Spn43Ab, FI01422p in Drosophila melanogaster

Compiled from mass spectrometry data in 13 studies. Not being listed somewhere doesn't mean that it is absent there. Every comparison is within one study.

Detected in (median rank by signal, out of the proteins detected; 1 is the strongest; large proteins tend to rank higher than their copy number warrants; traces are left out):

head | #840 of 5300 (3 studies, 760 to 1300)
prepupa | #970 of 6900 (1 study)
female reproductive tract | #580 of 1700 (1 study)
flight muscle | #760 of 2200 (1 study)
larva | #1200 of 5100 (2 studies, 610 to 1700)
whole body | #1200 of 3100 (3 studies, 890 to 1400)
male accessory gland | #890 of 1500 (1 study)
testis | #2300 of 5700 (1 study)

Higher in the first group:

P. entomophila infection (16 h) vs uninfected, in dissected guts of adult male Drosophila melanogaster: 1.7-fold (n=5)
P. entomophila infection (16 h) vs uninfected, in dissected guts of adult female Drosophila melanogaster: 4.1-fold (n=5)
salm knockdown vs wild type, in indirect flight muscles of adult Drosophila melanogaster: 3-fold (n=2)
Lsp2 knockdown vs control, in Drosophila melanogaster prepupae: 1.8-fold (n=6)

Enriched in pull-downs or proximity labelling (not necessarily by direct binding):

Golgi Mgat2-TurboID vs cytosolic V5-TurboID, in biotinylated proteins pulled down from larval hemolymph of Drosophila melanogaster expressing a biotin ligase in the fat body: quantified only in Golgi Mgat2-TurboID (n=3)
ER BirA*G3-ER vs lacZ control without TurboID, in biotinylated proteins pulled down from larval hemolymph of Drosophila melanogaster expressing a biotin ligase in the fat body: 7.8-fold (n=3)
Golgi Mgat2-TurboID vs lacZ control without TurboID, in biotinylated proteins pulled down from larval hemolymph of Drosophila melanogaster expressing a biotin ligase in the fat body: 6.5-fold (n=3)

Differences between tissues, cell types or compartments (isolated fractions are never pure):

jump muscle vs flight muscle, in Drosophila melanogaster: 1.4-fold higher (n=2)